**Homo sapiens Tetratricopeptide repeat protein 13 (TTC13) [Q8NBP0]**

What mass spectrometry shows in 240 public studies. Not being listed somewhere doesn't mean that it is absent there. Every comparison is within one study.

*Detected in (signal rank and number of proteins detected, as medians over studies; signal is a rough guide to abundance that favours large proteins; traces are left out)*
vertebra bone marrow; no. 290 of 5400 (1 study)
pelvis bone marrow; no. 390 of 5500 (1 study)
cardiac organoids; no. 540 of 6600 (1 study)
enteroids; no. 1000 of 6300 (1 study)
colon goblet cells; no. 1500 of 6800 (1 study)
colon organoids; no. 1600 of 7500 (1 study)
D283 Med cells; no. 1900 of 9600 (1 study)
THP-1 macrophages (Homo sapiens with Vaccinia virus); no. 1600 of 7200 (1 study)
iPSC-derived astrocytes; no. 1700 of 6900 (2 studies, 620 to 2700)
astrocytes (Homo sapiens with Severe acute respiratory syndrome coronavirus 2); no. 1500 of 5600 (1 study)
astrocytes; no. 1800 of 5600 (1 study)
SiHa cells; no. 940 of 1400 (1 study)
astrocytes (Homo sapiens with Human immunodeficiency virus 1 with Severe acute respiratory syndrome coronavirus 2); no. 1900 of 5600 (1 study)
LP-1 cells; no. 2500 of 8100 (1 study)
HEK293 Flp-In cells; no. 2600 of 8400 (1 study)
cultured breast cell line; no. 2400 of 6900 (1 study)
LNCaP cells; no. 2400 of 6600 (3 studies, 1400 to 5100)
neural stem cells; no. 2800 of 8400 (2 studies, 2300 to 3300)
proximal tubular epithelial cells; no. 2500 of 6400 (1 study)
OPM-2 cells; no. 2900 of 8100 (1 study)
22Rv1 cells; no. 2700 of 7000 (2 studies, 1300 to 4000)
NCI-H929 cells; no. 3000 of 8500 (1 study)
skull bone marrow; no. 2100 of 4300 (1 study)
fibroblasts (Homo sapiens with Human betaherpesvirus 5); no. 2800 of 6900 (1 study)
Huh7 cells (Homo sapiens with MERS coronavirus); no. 2800 of 6900 (1 study)
iPSC-derived neurons; no. 2900 of 7500 (2 studies, 470 to 5300)
JJN-3 cells; no. 3200 of 8400 (1 study)
OV231 cells; no. 3000 of 7200 (1 study)
N/TERT-1 keratinocytes; no. 3000 of 6900 (1 study)
PEO1 cells; no. 2900 of 6300 (1 study)
SU.86.86 cells; no. 3200 of 7900 (1 study)
A549 cells (Homo sapiens with Influenza A virus); no. 3400 of 8600 (1 study)
TT cells; no. 3300 of 8100 (1 study)
T-ALL cells; no. 3100 of 7500 (1 study)
BT-20 cells; no. 3300 of 8100 (1 study)
IMR-90 cells; no. 3200 of 7500 (1 study)
MRC-5 cells; no. 2900 of 5900 (1 study)
pelvis; no. 2800 of 5400 (1 study)
cerebral organoids; no. 3400 of 7800 (1 study)
Flp-In T-REx 293 cells; no. 3500 of 8300 (1 study)
HFFF2 cells (Homo sapiens with Human betaherpesvirus 5); no. 3200 of 6800 (1 study)
Huh7 cells (Homo sapiens with SARS coronavirus); no. 3200 of 6500 (1 study)
Merkel cell carcinoma xenograft tumor (Homo sapiens with Mus musculus); no. 4100 of 11000 (1 study)
MRC-5 cells (Homo sapiens with Simian adenovirus Y25 with Severe acute respiratory syndrome coronavirus 2); no. 3000 of 5900 (1 study)
BT-549 cells; no. 3400 of 7200 (2 studies, 3000 to 3800)
1321N1 cells; no. 4100 of 11000 (1 study)
HCCLM3 cells; no. 3100 of 5800 (1 study)
HFFF-TERT fibroblasts (Homo sapiens with Human betaherpesvirus 5); no. 3400 of 7000 (2 studies, 3100 to 3700)
KYSE-270 cells; no. 3800 of 8300 (1 study)
iPSC-derived neural cells; no. 3800 of 8300 (1 study)
Ewing sarcoma cells; no. 3600 of 7300 (1 study)
Flp-In 293 cells; no. 3700 of 7700 (1 study)
cholangiocytes; no. 3600 of 7500 (1 study)
MDA-MB-468 cells; no. 4400 of 11000 (1 study)
BE(2)-C cells; no. 3700 of 7400 (1 study)
valve interstitial cells; no. 3700 of 7600 (1 study)
vertebra; no. 3200 of 5700 (1 study)
HFFF2 cells; no. 3500 of 6700 (1 study)
endothelial colony forming cells; no. 4000 of 8300 (1 study)
OVCAR-3 cells; no. 4100 of 8700 (2 studies, 2800 to 5400)
THP-1 cells; no. 3600 of 6400 (3 studies, 3200 to 3800)
HEK293 cells; no. 3900 of 7500 (17 studies, middle half 3300 to 4700)
THP-1 macrophages; no. 3400 of 5600 (3 studies, 1800 to 3800)
dermal microvascular endothelial cells; no. 3600 of 6500 (1 study)
K029A cells; no. 3700 of 6600 (1 study)
umbilical vein endothelial cells; no. 3700 of 6500 (1 study)
iPSC-derived cardiomyocytes; no. 4900 of 11000 (1 study)
skin tumor; no. 3700 of 6500 (1 study)
cancer-associated fibroblasts; no. 3800 of 6700 (2 studies, 3600 to 4000)
A673 cells; no. 3700 of 6300 (1 study)
osteosarcoma cells; no. 3900 of 7100 (1 study)
bone marrow mesenchymal stromal cells; no. 3600 of 5800 (1 study)
pancreatic cancer cells; no. 3600 of 5900 (2 studies, 2300 to 4800)
iPSC-derived cardioids; no. 3200 of 4600 (1 study)
osteoblasts; no. 3900 of 7100 (1 study)
mesenchymal stem cells; no. 3700 of 6300 (1 study)
HT-29 cells; no. 4500 of 9100 (3 studies, 4100 to 5700)
bone marrow mesenchymal stem cells; no. 3900 of 7100 (1 study)
iPSC-derived endothelial cells; no. 3900 of 6700 (1 study)
CD4+ T cells; no. 4100 of 7700 (1 study)
TIG-3 cells; no. 3900 of 6700 (1 study)
transplanted colon organoids; no. 3200 of 4700 (1 study)
LM3 cells; no. 3500 of 5300 (1 study)
Hs 578T cells; no. 3700 of 5800 (1 study)
melanoma cells; no. 4200 of 7400 (1 study)
H441 cells; no. 4300 of 7700 (2 studies, 3400 to 5100)
embryoid bodies; no. 4800 of 9500 (1 study)
induced neurons; no. 4300 of 7800 (2 studies, 3900 to 4800)
HT-1080 cells; no. 4500 of 8500 (2 studies, 3700 to 5400)
SK-MEL-28 cells; no. 5100 of 11000 (1 study)
NCI-H1568 cells; no. 4200 of 7200 (1 study)
MDA-MB-231 cells; no. 4100 of 7000 (9 studies, middle half 3300 to 4200)
placenta barrier model; no. 4100 of 7000 (1 study)
CD8+ CAR-T cells; no. 3900 of 6400 (1 study)
HFFF-TERT fibroblasts (Homo sapiens with human cytomegalovirus); no. 3800 of 5800 (1 study)
HaCaT cells (Homo sapiens with Human alphaherpesvirus 1); no. 4000 of 6600 (1 study)
MM.1S cells; no. 4100 of 6900 (4 studies, 2400 to 4700)
T47D cells; no. 4100 of 6900 (1 study)
T-REx-293 cells; no. 4200 of 7100 (2 studies, 3100 to 5300)
HepG2 cells; no. 4500 of 8000 (6 studies, 2200 to 5300)
Huh7 cells (Homo sapiens with Severe acute respiratory syndrome coronavirus 2); no. 4400 of 7600 (1 study)
LS180 cells; no. 5300 of 11000 (1 study)
Huh7 cells; no. 4500 of 7900 (6 studies, 2900 to 5700)
MIA PaCa-2 cells; no. 4500 of 7800 (2 studies, 4100 to 5000)
iPSC-derived macrophages; no. 4900 of 9100 (1 study)
heart left ventricle; no. 3800 of 5500 (1 study)
pericytes; no. 4200 of 6500 (1 study)
kidney tubular epithelial cells; no. 5000 of 9200 (1 study)
ARPE-19 cells; no. 4700 of 8300 (1 study)
cancer cell lines; no. 4400 of 6900 (2 studies, 4300 to 4400)
SUM159PT cells; no. 4200 of 6400 (1 study)
MCF10A cells; no. 4400 of 7200 (3 studies, 4400 to 4800)
PSN1 cells; no. 5000 of 8900 (1 study)
2-cell embryo; no. 4100 of 6100 (1 study)
hTERT RPE-1 cells; no. 4700 of 7800 (2 studies, 4200 to 5100)
GP2d cells; no. 4300 of 6700 (1 study)
PC-3 cells; no. 4600 of 7500 (5 studies, 1400 to 5200)
NCI-H660 cells; no. 5200 of 9500 (1 study)
A549 cells; no. 4700 of 7900 (9 studies, middle half 4300 to 5400)
SK-N-BE(2) cells; no. 4100 of 6000 (1 study)
Ramos cells; no. 4400 of 6800 (1 study)
A549 cells (Homo sapiens with Simian adenovirus Y25 with Severe acute respiratory syndrome coronavirus 2); no. 4300 of 6400 (1 study)
LS1034 cells; no. 4700 of 7900 (1 study)
gastric cancer cell lines; no. 4600 of 7500 (1 study)
hepatic stellate cells; no. 4300 of 6400 (1 study)
Calu-3 cells; no. 4600 of 7400 (1 study)
iPSC-derived dopaminergic neurons; no. 5000 of 8800 (1 study)
cultured cancer cells; no. 4900 of 8300 (1 study)
pericytes (Homo sapiens with Severe acute respiratory syndrome coronavirus 2); no. 4300 of 6500 (1 study)
giant cell tumor of bone cells; no. 4500 of 7000 (1 study)
Calu-3 cells (Homo sapiens with Severe acute respiratory syndrome coronavirus 2); no. 4700 of 7400 (2 studies, 4400 to 4900)
Ishikawa cells; no. 4500 of 6800 (1 study)
pericytes (Homo sapiens with Human immunodeficiency virus 1 with Severe acute respiratory syndrome coronavirus 2); no. 4400 of 6500 (1 study)
fibroblasts; no. 4700 of 7300 (3 studies, 3400 to 5300)
foreskin fibroblasts; no. 5200 of 9000 (1 study)
SW1463 cells; no. 5100 of 8600 (1 study)
fibroblasts (Homo sapiens with Murine respirovirus); no. 4700 of 7300 (1 study)
prostate cancer cells; no. 5400 of 9600 (1 study)
OCI-Ly1 cells; no. 4900 of 7900 (1 study)
induced pluripotent stem cells; no. 5200 of 8800 (4 studies, 4100 to 5900)
SK-MEL-2 cells; no. 4500 of 6600 (1 study)
MCF7 cells; no. 4700 of 7200 (5 studies, 3600 to 5000)
HEK293T cells; no. 4800 of 7300 (12 studies, middle half 3800 to 5300)
fibroblasts (Homo sapiens with human cytomegalovirus); no. 4500 of 6600 (1 study)
KCNR cells; no. 5300 of 8700 (1 study)
A2780 cells; no. 4900 of 7600 (2 studies, 4700 to 5200)
PANC-1 cells; no. 5200 of 8400 (3 studies, 2900 to 5500)
embryonic stem cells; no. 5400 of 9000 (3 studies, 2200 to 6000)
ovarian tumor; no. 5400 of 8900 (1 study)
SH-SY5Y cells; no. 5500 of 9000 (6 studies, 3100 to 5900)
HaCaT cells; no. 5300 of 8400 (3 studies, 4200 to 6200)
A375 cells; no. 5500 of 9000 (1 study)
lung; no. 5700 of 9800 (2 studies, 4500 to 6900)
pancreatic tumor; no. 5100 of 7600 (1 study)
Jurkat cells; no. 5300 of 8400 (2 studies, 4700 to 6000)
glioblastoma cells; no. 5400 of 8700 (2 studies, 4800 to 6100)
dermal fibroblasts; no. 4900 of 7200 (2 studies, 4000 to 5800)
293T cells; no. 5100 of 7600 (1 study)
Caco-2 cells; no. 5000 of 7400 (1 study)
Caco-2 cells (Homo sapiens with Severe acute respiratory syndrome coronavirus 2); no. 5000 of 7400 (1 study)
MD55A3 cells; no. 5100 of 7700 (1 study)
iPSC-derived neuronal cells; no. 5200 of 7600 (1 study)
MAST109 cells; no. 5600 of 8700 (1 study)
293T cells (Homo sapiens with Severe acute respiratory syndrome coronavirus 2); no. 5200 of 7600 (1 study)
Mast97 cells; no. 5600 of 8700 (1 study)
MEL202 R625G-DEG cells; no. 5300 of 7900 (1 study)
SEM cells; no. 5500 of 8100 (1 study)
DLD-1 cells; no. 5900 of 9300 (2 studies, 5600 to 6100)
SNU-C5 cells (Homo sapiens with Escherichia coli); no. 5900 of 9100 (1 study)
HCT116 cells; no. 6100 of 9900 (2 studies, 6100 to 6200)
kidney endothelial cells; no. 5800 of 8500 (1 study)
blood outgrowth endothelial cells; no. 5700 of 8300 (1 study)
COR-L24 cells; no. 5800 of 8500 (1 study)
lung endothelial cells; no. 5800 of 8500 (1 study)
cardiac endothelial cells; no. 5800 of 8400 (1 study)
lentoid bodies; no. 5900 of 8700 (1 study)
colorectal tumor; no. 6900 of 10000 (1 study)

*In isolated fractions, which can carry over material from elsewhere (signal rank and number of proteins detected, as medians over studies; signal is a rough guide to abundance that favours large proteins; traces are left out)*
HEK293T cells, REEP5-positive ER membrane vesicles; no. 400 of 3700 (1 study)
metastatic melanoma tissue, extracellular vesicles; no. 650 of 6000 (1 study)
HEK293T cells, microsomes; no. 1600 of 6400 (1 study)

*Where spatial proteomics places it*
endoplasmic reticulum; MRC-5 cells, HEK293 cells, THP-1 cells, iNeurons, A549 cells

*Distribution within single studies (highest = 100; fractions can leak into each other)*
thyroid cancer cells 100, central nervous system cancer cell lines 79, biliary tract cancer cell lines 77, soft tissue cancer cell lines 70, down to pleura cancer cell lines 27
SUM149PT cells 100, HCC38 cells 94, MDA-MB-157 cells 79, CAL-51 cells 77, down to HCC1419 cells 44
SU.86.86 cells 100, TT cells 96, KYSE-270 cells 60, COR-L24 cells 20
HEK293T cells 100, RPE1 cells 93, HCT116 cells 42, U2OS cells 30
fractions of HEK293T cells: REEP5-positive ER membrane vesicles 100, microsomes 19, whole 13
fractions of HEK293T cells: SEC61b-positive ER membrane vesicles 100, microsomes 63, whole 19
fractions of MDA-MB-231 cells: motile vesicles 100, blebbisomes 62, large extracellular vesicles 60, small extracellular vesicles 19

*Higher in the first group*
SARS-CoV-2 infection vs mock, in primary human brain astrocytes cultured from healthy cortical tissue: 1.3-fold (n=3)
EBV infection (4 days) vs uninfected, in primary B cells isolated from human peripheral blood and cultured: 1.8-fold (n=3)
EBV infection (7 days) vs uninfected, in primary B cells isolated from human peripheral blood and cultured: 2-fold (n=3)
EBV infection (14 days) vs uninfected, in primary B cells isolated from human peripheral blood and cultured: 2.6-fold (n=3)
EBV infection (28 days) vs uninfected, in primary B cells isolated from human peripheral blood and cultured: 3-fold (n=3)
covalent PIN1 inhibitor CL71 vs DMSO, in cultured human cells: 1.5-fold (n=2)
embryoid bodies vs iPSCs, in embryoid bodies differentiated from human hi12 iPSCs vs human hi12 induced pluripotent stem cells: 1.5-fold (n=3)
polychromatophilic stage vs late basophilic stage, in FACS-sorted erythroid cells from in vitro differentiation of human CD34+ hematopoietic stem and progenitor cells: 2.6-fold (n=4)
orthochromatic stage vs polychromatophilic stage, in FACS-sorted erythroid cells from in vitro differentiation of human CD34+ hematopoietic stem and progenitor cells: 4.6-fold (n=4)
HBO1 overexpression vs empty vector, in human HEK293T cells: quantified only in HBO1 overexpression (n=3)
14 days on 3D PDMS scaffolds vs day 0, in CD34-positive hematopoietic stem cells from mobilized peripheral blood of healthy donors, expanded in vitro: 1.8-fold (n=4)
HCMV infection (48 h) vs mock, in wild-type cells, in human HFF-1 foreskin fibroblasts: 1.6-fold (n=4)
HCMV infection (72 h) vs mock, in wild-type cells, in human HFF-1 foreskin fibroblasts: 1.7-fold (n=4)
PHD2 and GSTP1 double knockout vs control, in human HT29 colorectal cancer cells: 1.5-fold (n=3)
induced hepatocytes vs iPSCs, both control, in induced hepatocytes differentiated from human iPSCs in culture vs human induced pluripotent stem cells: 1.6-fold (n=5)
day 1 vs day 0 of neuronal differentiation, in H9 human embryonic stem cells differentiating into induced neurons by NGN2 induction: 1.6-fold (n=2)
day 2 vs day 0 of neuronal differentiation, in H9 human embryonic stem cells differentiating into induced neurons by NGN2 induction: 2.2-fold (n=2)
day 4 vs day 0 of neuronal differentiation, in H9 human embryonic stem cells differentiating into induced neurons by NGN2 induction: 2.1-fold (n=2)
day 6 vs day 0 of neuronal differentiation, in H9 human embryonic stem cells differentiating into induced neurons by NGN2 induction: 2.1-fold (n=2); this study has 3 more such comparisons
day 7 of neuronal induction vs undifferentiated iPSCs, in human iPSC-derived cells carrying doxycycline-inducible NGN2, cultured feeder-free: 2.1-fold (n=3)
day 14 of neuronal induction vs undifferentiated iPSCs, in human iPSC-derived cells carrying doxycycline-inducible NGN2, cultured feeder-free: 2.5-fold (n=3)
day 17 of differentiation vs day 0, in human induced pluripotent stem cells differentiated into keratinocytes in culture: 1.6-fold (n=5)
day 7 of neuronal differentiation vs undifferentiated iPSCs, in human KOLF2.1J iPSCs differentiated into neurons in culture: 2.3-fold (n=5)
day 10 of neuronal differentiation vs undifferentiated iPSCs, in human KOLF2.1J iPSCs differentiated into neurons in culture: 2-fold (n=5)
day 14 of neuronal differentiation vs undifferentiated iPSCs, in human KOLF2.1J iPSCs differentiated into neurons in culture: 2.1-fold (n=5)
day 21 of neuronal differentiation vs undifferentiated iPSCs, in human KOLF2.1J iPSCs differentiated into neurons in culture: 2.1-fold (n=5)
day 5 vs day 3 of doxycycline-induced NGN3 differentiation, in human NGN3-inducible iPSC-derived neurons (NGN3m line) differentiated in culture: 2.6-fold (n=3)
day 4 of differentiation vs day 0 iPSCs, in human Ff-I01 iPSCs differentiated into hepatocyte-like cells in 2D culture: 2.2-fold (n=2)
day 7 of differentiation vs day 0 iPSCs, in human Ff-I01 iPSCs differentiated into hepatocyte-like cells in 2D culture: 1.9-fold (n=3)
day 9 of differentiation vs day 0 iPSCs, in human Ff-I01 iPSCs differentiated into hepatocyte-like cells in 2D culture: 2.1-fold (n=3)
day 11 of differentiation vs day 0 iPSCs, in human Ff-I01 iPSCs differentiated into hepatocyte-like cells in 2D culture: 2.1-fold (n=3); this study has 3 more such comparisons
activation for 6 h vs unstimulated, in human Jurkat T cells: 2.2-fold (n=3)
activation for 18 h vs unstimulated, in human Jurkat T cells: 1.8-fold (n=3)
imatinib-resistant ImR vs parental K562, both drug-free, in human K562 chronic myeloid leukemia cells and their imatinib-resistant derivative ImR: 1.4-fold (n=4)
differentiation day 3 (72 h) vs proliferating myoblasts (day -1), in immortalized human KM155C25 skeletal muscle satellite cells: 1.6-fold (n=3)
differentiation day 4 (96 h) vs proliferating myoblasts (day -1), in immortalized human KM155C25 skeletal muscle satellite cells: 1.6-fold (n=3)
cisplatin-resistant vs cisplatin-sensitive, in human MDA-MB-231 triple-negative breast cancer cells: 1.6-fold (n=3)
500 nM brequinar (7 days) vs DMSO, in human PaTu-8902 pancreatic cancer cells: 1.4-fold (n=3)
palbociclib 6 days vs 2 days, in human RPE1 cells arrested in G1 with palbociclib: 1.4-fold (n=3)
VZV infection (22 h) vs uninfected, in human SK-N-BE2 neuroblastoma cells: 2.2-fold (n=4)
2% DMSO vs N2B27 medium without DMSO, in human naive pluripotent stem cells differentiated in 2D culture toward trophectoderm: 2.2-fold
BAP1 overexpression vs control, in trophoblast organoids derived from human trophoblast stem cells: quantified only in Organoid BAP1-OE (n=3)

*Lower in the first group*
DZNep vs vehicle, SARS-CoV-2 infected, in human A549-ACE2 cells: quantified only in SARS-CoV-2 vehicle (n=4)
hypoxia (1% O2, 1 week) vs normoxia (21% O2), in human HEK293 wild-type cells: 1.5-fold (n=3)
serum starvation (0.01% FBS, 1 day) vs complete medium, in proliferative early-passage human IMR90 lung fibroblasts: 1.6-fold (n=3)
chronic BRAF-inhibitor resistant vs parental, both DMSO-treated, in human K029A melanoma cells: 1.7-fold (n=3)
hepatocellular carcinoma tumor vs adjacent non-tumor tissue, in liver tissue from patients with hepatocellular carcinoma: 2.6-fold (n=124)
IGF1 supplementation vs none, day 5 of differentiation, in primary human myotubes differentiated in culture from skeletal muscle myoblasts in serum-free medium: 2.6-fold (n=4)
10 µM TBBPA vs DMSO (4 days), in in vitro differentiated human SGBS adipocytes: 1.7-fold (n=4)
10 µM TCBPA vs DMSO (4 days), in in vitro differentiated human SGBS adipocytes: 1.6-fold (n=4)
hypoxia vs normoxia, both at pH 6.4, in human SW1222 colorectal cancer cells: 1.6-fold (n=3)
Semliki Forest virus infection vs mock, in human THP-1 cells: 2.1-fold (n=4)

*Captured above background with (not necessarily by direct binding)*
HA-calnexin pull-down vs HA tag alone, mock-infected, in anti-HA pull-downs from human A549 cells constitutively expressing HA-tagged proteins: quantified only in CNX mock (n=4)
IL-23alpha co-IP vs empty vector, both UV-irradiated, in co-immunoprecipitates from transfected human cells: quantified only in IL-23alpha wt UV (n=3)
PLK1-3HA pull-down vs control pull-down, in anti-HA pull-downs from human cultured cells arrested in mitosis with nocodazole and treated with BI-2536: quantified only in PLK1-3HA (n=6)
wild-type GCase pull-down vs empty vector control, in anti-FLAG pull-downs from human Flp-In T-REx HEK293 cells inducibly expressing V5-FLAG-tagged GCase or empty vector: 15-fold (n=2)
E326K GCase pull-down vs empty vector control, in anti-FLAG pull-downs from human Flp-In T-REx HEK293 cells inducibly expressing V5-FLAG-tagged GCase or empty vector: 13-fold (n=2)
L444P GCase pull-down vs empty vector control, in anti-FLAG pull-downs from human Flp-In T-REx HEK293 cells inducibly expressing V5-FLAG-tagged GCase or empty vector: 14-fold (n=2)
ALFA-calnexin pull-down vs empty vector pull-down, in anti-ALFA pull-downs from human HEK293T CNX knockout cells: quantified only in ALFA-CNX (n=3)
EMC1-myc (Bpa variants) pull-down vs empty vector control, in anti-myc pull-downs from human HEK293T cells: 3.7-fold (n=4)
FLAG-STREP-Elongin-C/MYC-Elongin-B pull-down vs FLAG-STREP empty vector pull-down, in anti-FLAG/STREP affinity purifications from human HEK293T cells: quantified only in Elongin-C bait (n=3)
ER-tag anti-HA IP vs control-tag IP, in human HEK293T cells expressing EMC3-mScarlet epitope-tag constructs: quantified only in ER IP (n=3)

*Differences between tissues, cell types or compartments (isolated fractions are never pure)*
microsomes vs cell lysate, in human HEK293T cells expressing cleavable epitope-tagged REEP5: 1.4-fold higher (n=3)
microsomes vs cell lysate, in human HEK293T cells expressing cleavable epitope-tagged SEC61b: 3.1-fold higher (n=3)
MoVes vs small EVs, in extracellular vesicles from human MDA-MB-231 breast cancer cells: 5.4-fold higher (n=3)